Arabidopsis thaliana PYD3 – Beta-ureidopropionase

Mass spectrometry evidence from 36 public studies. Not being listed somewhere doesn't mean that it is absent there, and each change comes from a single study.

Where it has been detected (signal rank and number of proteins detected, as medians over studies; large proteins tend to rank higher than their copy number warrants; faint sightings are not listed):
- seed  no. 1400 of 7800 (1 study)
- leaf epidermis  no. 1000 of 3700 (1 study)
- leaf epidermis (Arabidopsis thaliana with Fusarium graminearum)  no. 1100 of 3600 (1 study)
- root  no. 1400 of 5700 (6 studies, 710 to 2600)
- cell suspension culture  no. 1700 of 4800 (1 study)
- seedling  no. 2000 of 5000 (12 studies, middle half 1400 to 2400)
- shoot  no. 2300 of 6000 (3 studies, 2100 to 2600)
- dry seed  no. 1700 of 2800 (1 study)
- cultured cells  no. 2500 of 5100 (2 studies, 1900 to 3100)
- leaf  no. 2200 of 3700 (3 studies, 460 to 2200)
- whole plant  no. 2600 of 4600 (5 studies, 1600 to 5000)

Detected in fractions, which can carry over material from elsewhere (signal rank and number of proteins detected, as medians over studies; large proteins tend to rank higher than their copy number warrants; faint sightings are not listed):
- seed, monosomes  no. 690 of 6300 (1 study)
- seed, polysomes  no. 780 of 5300 (1 study)
- hypocotyl, cytosol  no. 740 of 2900 (1 study)
- cultured cells, clathrin-coated vesicles  no. 860 of 3400 (1 study)
- cell suspension culture, soluble fraction  no. 1600 of 6000 (1 study)

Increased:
- pNHP1 line vs wild type — leaves of 28-day-old Arabidopsis thaliana plants — 2.2-fold (n=3)
- pNHP2 line vs wild type — leaves of 28-day-old Arabidopsis thaliana plants — 2.4-fold (n=3)
- Cvi-0 vs Col-0, imbibed seeds, monosomal fraction — seeds of Arabidopsis thaliana accession Cvi-0 vs seeds of Arabidopsis thaliana accession Col-0 — 6.9-fold (n=3)
- Cvi-0 vs Col-0, imbibed seeds, polysomal fraction — seeds of Arabidopsis thaliana accession Cvi-0 vs seeds of Arabidopsis thaliana accession Col-0 — 3.5-fold (n=3)
- var1-1 mutant vs wild type, under cold stress at 12 °C — whole Arabidopsis thaliana plants — 3.1-fold (n=3)
- carbon starvation vs control with carbon — Arabidopsis thaliana Col-0 plants — 1.8-fold (n=4)
- nitrogen starvation vs control with nitrogen — Arabidopsis thaliana Col-0 plants — 2.2-fold (n=4)
- carbon starvation vs control with carbon, in atg5 knockout — Arabidopsis thaliana plants — 2.4-fold (n=4)
- nitrogen starvation vs control with nitrogen, in atg5 knockout — Arabidopsis thaliana plants — 2.8-fold (n=4); this study has 4 more such comparisons

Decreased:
- imbibed (48 h) vs after-ripened seeds, monosomal fraction — seeds of Arabidopsis thaliana accession Col-0 — 3.3-fold (n=3)
- imbibed (48 h) vs freshly harvested seeds, polysomal fraction — seeds of Arabidopsis thaliana accession Col-0 — 3.5-fold (n=3)
- 96 h white light vs 0 h (etiolated) — whole seedlings of Arabidopsis thaliana Col-0 grown 3 days in the dark — 2-fold (n=3)